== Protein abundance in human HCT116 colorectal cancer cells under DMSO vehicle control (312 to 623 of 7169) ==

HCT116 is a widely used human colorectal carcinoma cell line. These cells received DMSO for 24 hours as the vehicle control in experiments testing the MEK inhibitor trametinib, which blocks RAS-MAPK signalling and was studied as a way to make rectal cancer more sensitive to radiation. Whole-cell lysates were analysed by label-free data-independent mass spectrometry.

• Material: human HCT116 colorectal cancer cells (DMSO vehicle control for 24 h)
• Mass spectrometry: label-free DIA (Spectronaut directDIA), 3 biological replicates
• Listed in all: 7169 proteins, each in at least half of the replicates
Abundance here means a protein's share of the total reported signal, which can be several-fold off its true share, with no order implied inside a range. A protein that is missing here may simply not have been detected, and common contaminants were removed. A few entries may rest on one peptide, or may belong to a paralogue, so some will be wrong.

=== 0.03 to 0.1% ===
• ABCD3 – ATP-binding cassette sub-family D member 3
• ABCE1 – ATP-binding cassette sub-family E member 1
• ABHD10 – Palmitoyl-protein thioesterase ABHD10, mitochondrial
• ACTG1 – Actin, cytoplasmic 2
• ACTR3 – Actin-related protein 3
• AHSA1 – Activator of 90 kDa heat shock protein ATPase homolog 1
• AK2 – Adenylate kinase 2, mitochondrial
• ALDH1A3 – Retinaldehyde dehydrogenase 3
• ANXA11 – Annexin A11
• APEH – Acylamino-acid-releasing enzyme
• APEX1 – DNA repair nuclease/redox regulator APEX1
• APRT – Adenine phosphoribosyltransferase
• ARF4 – ADP-ribosylation factor 4
• ARPC4 – Actin-related protein 2/3 complex subunit 4
• ASNS – Asparagine synthetase [glutamine-hydrolyzing]
• ATP5F1C – ATP synthase F(1) complex subunit gamma, mitochondrial
• ATP5F1D – ATP synthase F(1) complex subunit delta, mitochondrial
• ATP5MF-PTCD1 – ATP5MF-PTCD1 readthrough
• ATP5PO – ATP synthase peripheral stalk subunit OSCP, mitochondrial
• BCCIP – BRCA2 and CDKN1A-interacting protein
• BUB3 – Mitotic checkpoint protein BUB3
• CAND1 – Cullin-associated NEDD8-dissociated protein 1
• CAPN1 – Calpain-1 catalytic subunit
• CAPZA1 – F-actin-capping protein subunit alpha-1
• CAPZB – F-actin-capping protein subunit beta
• CBX3 – Chromobox protein homolog 3
• CHORDC1 – Cysteine and histidine-rich domain-containing protein 1
• COPB2 – Coatomer subunit beta'
• COTL1 – Coactosin-like protein
• COX5A – Cytochrome c oxidase subunit 5A, mitochondrial
• COX7A2 – Cytochrome c oxidase subunit 7A2, mitochondrial
• CPNE3 – Copine-3
• CPOX – Oxygen-dependent coproporphyrinogen-III oxidase, mitochondrial
• CSDE1 – Cold shock domain-containing protein E1
• CSE1L – Exportin-2
• CTNNB1 – Catenin beta-1
• CTTNBP2NL – CTTNBP2 N-terminal-like protein
• DAD1 – Dolichyl-diphosphooligosaccharide--protein glycosyltransferase subunit DAD1
• DBN1 – Drebrin
• DDB1 – DNA damage-binding protein 1
• DDX18 – ATP-dependent RNA helicase DDX18
• DDX46 – Probable ATP-dependent RNA helicase DDX46
• DHX15 – ATP-dependent RNA helicase DHX15
• DIS3L – DIS3-like exonuclease 1
• DLST – Dihydrolipoyllysine-residue succinyltransferase component of 2-oxoglutarate dehydrogenase complex, mitochondrial
• DPYSL5 – Dihydropyrimidinase-related protein 5
• DTX2 – Probable E3 ubiquitin-protein ligase DTX2
• EIF2S3 – Eukaryotic translation initiation factor 2 subunit 3
• EIF3A – Eukaryotic translation initiation factor 3 subunit A
• EIF3B – Eukaryotic translation initiation factor 3 subunit B
• EIF3C – Eukaryotic translation initiation factor 3 subunit C
• EIF3D – Eukaryotic translation initiation factor 3 subunit D
• EIF3E – Eukaryotic translation initiation factor 3 subunit E
• EIF3G – Eukaryotic translation initiation factor 3 subunit G
• EIF3I – Eukaryotic translation initiation factor 3 subunit I
• EIF3L – Eukaryotic translation initiation factor 3 subunit L
• EIF4B – Eukaryotic translation initiation factor 4B
• EIF4G2 – Eukaryotic translation initiation factor 4 gamma 2
• EIF4H – Eukaryotic translation initiation factor 4H
• ELAVL1 – ELAV-like protein 1
• ELOB – Elongin-B
• EPRS1 – Bifunctional glutamate/proline--tRNA ligase
• FBL – rRNA 2'-O-methyltransferase fibrillarin
• FEN1 – Flap endonuclease 1
• FLNB – Filamin-B
• G6PD – Glucose-6-phosphate 1-dehydrogenase
• GARS1 – Glycine--tRNA ligase
• GART – Trifunctional purine biosynthetic protein adenosine-3
• GDI2 – Rab GDP dissociation inhibitor beta
• GLO1 – Lactoylglutathione lyase
• GMPS – GMP synthase [glutamine-hydrolyzing]
• GOT1 – Aspartate aminotransferase, cytoplasmic
• GSR – Glutathione reductase, mitochondrial
• H1-0 – Histone H1.0
• H3-2 – H3.2 histone (putative)
• HARS1 – Histidine--tRNA ligase, cytoplasmic
• HNRNPDL – Heterogeneous nuclear ribonucleoprotein D-like
• HNRNPL – Heterogeneous nuclear ribonucleoprotein L
• HS2ST1 – Heparan sulfate 2-O-sulfotransferase 1
• HSD17B4 – Peroxisomal multifunctional enzyme type 2
• HSPA2 – Heat shock-related 70 kDa protein 2
• HYOU1 – Hypoxia up-regulated protein 1
• IDH3A – Isocitrate dehydrogenase [NAD] subunit alpha, mitochondrial
• IPO5 – Importin-5
• IQGAP1 – Ras GTPase-activating-like protein IQGAP1
• ISYNA1 – Inositol-3-phosphate synthase 1
• ITGB1 – Integrin beta-1
• KPNA2 – Importin subunit alpha-1
• LASP1 – LIM and SH3 domain protein 1
• LRRC59 – Leucine-rich repeat-containing protein 59
• LSM8 – U6 snRNA-associated Sm-like protein LSm8
• LTA4H – Leukotriene A-4 hydrolase
• MACROH2A1 – Core histone macro-H2A.1
• MAGEB2 – Melanoma-associated antigen B2
• MARS1 – Methionine--tRNA ligase, cytoplasmic
• MAT2A – S-adenosylmethionine synthase isoform type-2
• MCM2 – DNA replication licensing factor MCM2
• MGST2 – Microsomal glutathione S-transferase 2
• MTAP – S-methyl-5'-thioadenosine phosphorylase
• MYL12B/MYL12A – Myosin regulatory light chain 12B
• MYL6 – Myosin light polypeptide 6
• MYOF – Myoferlin
• NARS1 – Asparagine--tRNA ligase, cytoplasmic
• NAT10 – RNA cytidine acetyltransferase
• NDUFS2 – NADH dehydrogenase [ubiquinone] iron-sulfur protein 2, mitochondrial
• NOP2 – 28S rRNA (cytosine(4447)-C(5))-methyltransferase
• NOP56 – Nucleolar protein 56
• OAT – Ornithine aminotransferase, mitochondrial
• OPLAH – 5-oxoprolinase
• PAK1 – Serine/threonine-protein kinase PAK 1
• PCBP1 – Poly(rC)-binding protein 1
• PDCD6IP – Programmed cell death 6-interacting protein
• PDHA1 – Pyruvate dehydrogenase E1 component subunit alpha, somatic form, mitochondrial
• PDIA6 – Protein disulfide-isomerase A6
• PEX10 – Peroxisome biogenesis factor 10
• PFKP – ATP-dependent 6-phosphofructokinase, platelet type
• PFN2 – Profilin-2
• PGAM5 – Serine/threonine-protein phosphatase PGAM5, mitochondrial
• PLIN3 – Perilipin-3
• PLP2 – Proteolipid protein 2
• PLS3 – Plastin-3
• PPA1 – Inorganic pyrophosphatase
• PPP1CA – Serine/threonine-protein phosphatase PP1-alpha catalytic subunit
• PPP2R1A – Serine/threonine-protein phosphatase 2A 65 kDa regulatory subunit A alpha isoform
• PPP3CA – Protein phosphatase 3 catalytic subunit alpha
• PRDX5 – Peroxiredoxin-5, mitochondrial
• PRKCSH – Glucosidase 2 subunit beta
• PRMT1 – Protein arginine N-methyltransferase 1
• PRMT5 – Protein arginine N-methyltransferase 5
• PROS1 – Vitamin K-dependent protein S
• PRPF8 – Pre-mRNA-processing-splicing factor 8
• PRPS2 – Ribose-phosphate pyrophosphokinase 2
• PSAT1 – Phosphoserine aminotransferase
• PSMA2 – Proteasome subunit alpha type-2
• PSMB2 – Proteasome subunit beta type-2
• PSMC2 – 26S proteasome regulatory subunit 7
• PSMC4 – 26S proteasome regulatory subunit 6B
• PSMC6 – 26S proteasome regulatory subunit 10B
• PSMD11 – 26S proteasome non-ATPase regulatory subunit 11
• PSMD12 – 26S proteasome non-ATPase regulatory subunit 12
• PSMD2 – 26S proteasome non-ATPase regulatory subunit 2
• PSMD7 – 26S proteasome non-ATPase regulatory subunit 7
• PSMD8 – 26S proteasome non-ATPase regulatory subunit 8
• PSME1 – Proteasome activator complex subunit 1
• PTGES3 – Prostaglandin E synthase 3
• PYCR1 – Pyrroline-5-carboxylate reductase 1, mitochondrial
• QARS1 – Glutamine--tRNA ligase
• RAB14 – Ras-related protein Rab-14
• RAB1B – Ras-related protein Rab-1B
• RAB5C – Ras-related protein Rab-5C
• RAB6A – Ras-related protein Rab-6A
• RARS1 – Arginine--tRNA ligase, cytoplasmic
• RBM14 – RNA-binding protein 14
• RCC2 – Protein RCC2
• RPL17 – Large ribosomal subunit protein uL22
• RPL23 – Large ribosomal subunit protein uL14
• RPL24 – Large ribosomal subunit protein eL24
• RPL26L1 – Ribosomal protein uL24-like
• RPL27 – Large ribosomal subunit protein eL27
• RPL32 – Large ribosomal subunit protein eL32
• RPL34 – Large ribosomal subunit protein eL34
• RPL35A – Large ribosomal subunit protein eL33
• RPL36 – Large ribosomal subunit protein eL36
• RPN2 – Dolichyl-diphosphooligosaccharide--protein glycosyltransferase subunit 2
• RPS19 – Small ribosomal subunit protein eS19
• RPS26 – Small ribosomal subunit protein eS26
• RPS27 – Small ribosomal subunit protein eS27
• RPS28 – Small ribosomal subunit protein eS28
• RSL1D1 – Ribosomal L1 domain-containing protein 1
• SEPTIN9 – Septin-9
• SERPINH1 – Serpin H1
• SF3B1 – Splicing factor 3B subunit 1
• SF3B3 – Splicing factor 3B subunit 3
• SFPQ – Splicing factor, proline- and glutamine-rich
• SH3BGRL3 – SH3 domain-binding glutamic acid-rich-like protein 3
• SKP1 – S-phase kinase-associated protein 1
• SLC16A3 – Monocarboxylate transporter 4
• SLC1A5 – Neutral amino acid transporter B(0)
• SND1 – Staphylococcal nuclease domain-containing protein 1
• SNRNP200 – U5 small nuclear ribonucleoprotein 200 kDa helicase
• SNRPA – U1 small nuclear ribonucleoprotein A
• SNRPD1 – Small nuclear ribonucleoprotein Sm D1
• SNRPGP15/SNRPG – Putative small nuclear ribonucleoprotein G-like protein 15
• SRP68 – Signal recognition particle subunit SRP68
• SRP9 – Signal recognition particle 9 kDa protein
• SRRM2 – Serine/arginine repetitive matrix protein 2
• SRSF1 – Serine/arginine-rich splicing factor 1
• SRSF2 – Serine/arginine-rich splicing factor 2
• SRSF7 – Serine/arginine-rich splicing factor 7
• SSR1 – Translocon-associated protein subunit alpha
• ST13 – Hsc70-interacting protein
• SUMO2 – Small ubiquitin-related modifier 2
• TAGLN2 – Transgelin-2
• TFRC – Transferrin receptor protein 1
• TLN1 – Talin-1
• TMPO – Lamina-associated polypeptide 2, isoforms beta/gamma
• TMSB10 – Thymosin beta-10
• TOMM22 – Mitochondrial import receptor subunit TOM22 homolog
• TPT1 – Translationally-controlled tumor protein
• TRAP1 – Heat shock protein 75 kDa, mitochondrial
• TRMT2A – tRNA (uracil-5-)-methyltransferase homolog A
• TSN – Translin
• TUBB2A – Tubulin beta-2A chain
• U2AF2 – Splicing factor U2AF 65 kDa subunit
• UBE2K – Ubiquitin-conjugating enzyme E2 K
• VDAC3 – Non-selective voltage-gated ion channel VDAC3
• VPS26A – Vacuolar protein sorting-associated protein 26A
• VPS35 – Vacuolar protein sorting-associated protein 35
• WDR77 – Methylosome protein WDR77
• XRN2 – 5'-3' exoribonuclease 2
• ZC3H11A – Zinc finger CCCH domain-containing protein 11A

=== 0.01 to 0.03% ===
• ACAT1 – Acetyl-CoA acetyltransferase, mitochondrial
• ADH5 – Alcohol dehydrogenase class-3
• ADSS2 – Adenylosuccinate synthetase isozyme 2
• ALDH7A1 – Alpha-aminoadipic semialdehyde dehydrogenase
• ANXA4 – Annexin A4
• ATIC – Bifunctional purine biosynthesis protein ATIC
• ATP1B3 – Sodium/potassium-transporting ATPase subunit beta-3
• ATP5PB – ATP synthase peripheral stalk subunit b, mitochondrial
• CACYBP – Calcyclin-binding protein
• CAPN2 – Calpain-2 catalytic subunit
• CAPNS1 – Calpain small subunit 1
• CDC37 – Hsp90 co-chaperone Cdc37
• CHD4 – Chromodomain-helicase-DNA-binding protein 4
• COX5B – Cytochrome c oxidase subunit 5B, mitochondrial
• DDX47 – Probable ATP-dependent RNA helicase DDX47
• DDX54 – ATP-dependent RNA helicase DDX54
• DSG2 – Desmoglein-2
• DYNC1H1 – Cytoplasmic dynein 1 heavy chain 1
• EFHD2 – EF-hand domain-containing protein D2
• ETF1 – Eukaryotic peptide chain release factor subunit 1
• FKBP1A – Peptidyl-prolyl cis-trans isomerase FKBP1A
• FTCD – Formimidoyltransferase-cyclodeaminase
• FTH1 – Ferritin heavy chain
• FUBP1 – Far upstream element-binding protein 1
• GLUD1 – Glutamate dehydrogenase 1, mitochondrial
• GNB1 – Guanine nucleotide-binding protein G(I)/G(S)/G(T) subunit beta-1
• GPS1 – COP9 signalosome complex subunit 1
• GTPBP4 – GTP-binding protein 4
• H2AC21 – Histone H2A type 2-B
• HEATR1 – HEAT repeat-containing protein 1
• HIP1R – Huntingtin-interacting protein 1-related protein
• HNRNPAB – Heterogeneous nuclear ribonucleoprotein A/B
• HPRT1 – Hypoxanthine-guanine phosphoribosyltransferase
• IDH1 – Isocitrate dehydrogenase [NADP] cytoplasmic
• IGF2BP2 – Insulin-like growth factor 2 mRNA-binding protein 2
• KARS1 – Lysine--tRNA ligase
• KIF5B – Kinesin-1 heavy chain
• LSM3 – U6 snRNA-associated Sm-like protein LSm3
• MAGOHB – Protein mago nashi homolog 2
• MAP4 – Microtubule-associated protein 4
• MCM3 – DNA replication licensing factor MCM3
• MCM6 – DNA replication licensing factor MCM6
• MOCS3 – Adenylyltransferase and sulfurtransferase MOCS3
• MSN – Moesin
• MTHFD1L – Monofunctional C1-tetrahydrofolate synthase, mitochondrial
• MVP – Major vault protein
• NAMPT – Nicotinamide phosphoribosyltransferase
• NAP1L1 – Nucleosome assembly protein 1-like 1
• NAP1L4 – Nucleosome assembly protein 1-like 4
• NAXE – NAD(P)H-hydrate epimerase
• NDUFB10 – NADH dehydrogenase [ubiquinone] 1 beta subcomplex subunit 10
• NOMO3/NOMO2 – BOS complex subunit NOMO3
• NPEPPS – Puromycin-sensitive aminopeptidase
• NPM3 – Nucleoplasmin-3
• NUP93 – Nuclear pore complex protein Nup93
• OGT – UDP-N-acetylglucosamine--peptide N-acetylglucosaminyltransferase 110 kDa subunit
• OLA1 – Obg-like ATPase 1
• PHGDH – D-3-phosphoglycerate dehydrogenase
• POR – NADPH--cytochrome P450 reductase
• POTEF – POTE ankyrin domain family member F
• PRPF19 – Pre-mRNA-processing factor 19
• PSAP – Prosaposin
• PSMA1 – Proteasome subunit alpha type-1
• PSMB5 – Proteasome subunit beta type-5
• PSMD14 – 26S proteasome non-ATPase regulatory subunit 14
• PSME2 – Proteasome activator complex subunit 2
• RANBP1 – Ran-specific GTPase-activating protein
• RBP1 – Retinol-binding protein 1
• RCC1 – Regulator of chromosome condensation
• RIN3 – Ras and Rab interactor 3
• RPL22L1 – Ribosomal protein eL22-like
• RPS21 – Small ribosomal subunit protein eS21
• RPS25 – Small ribosomal subunit protein eS25
• RPS27L – Ribosomal protein eS27-like
• RRM1 – Ribonucleoside-diphosphate reductase large subunit
• SERPINB6 – Serpin B6
• SERPINB9 – Serpin B9
• SLC25A11 – Mitochondrial 2-oxoglutarate/malate carrier protein
• SLC27A4 – Long-chain fatty acid transport protein 4
• SLC7A5 – Large neutral amino acids transporter small subunit 1
• SMCR8 – Guanine nucleotide exchange protein SMCR8
• SNRPE – Small nuclear ribonucleoprotein E
• SNRPF – Small nuclear ribonucleoprotein F
• SRM – Spermidine synthase
• SRSF6 – Serine/arginine-rich splicing factor 6
• STMN1 – Stathmin
• SUB1 – Activated RNA polymerase II transcriptional coactivator p15
• SUGT1 – Protein SGT1 homolog
• TARS1 – Threonine--tRNA ligase 1, cytoplasmic
• TMED10 – Transmembrane emp24 domain-containing protein 10
• TMED9 – Transmembrane emp24 domain-containing protein 9
• TOMM20 – Mitochondrial import receptor subunit TOM20 homolog
• TOP1 – DNA topoisomerase 1
• TPD52L2 – Tumor protein D54
• UFD1 – Ubiquitin recognition factor in ER-associated degradation protein 1
• USP14 – Ubiquitin carboxyl-terminal hydrolase 14
• VAT1 – Synaptic vesicle membrane protein VAT-1 homolog
• VCL – Vinculin
• VTA1 – Vacuolar protein sorting-associated protein VTA1 homolog
• WDR12 – Ribosome biogenesis protein WDR12
• WDR43 – WD repeat-containing protein 43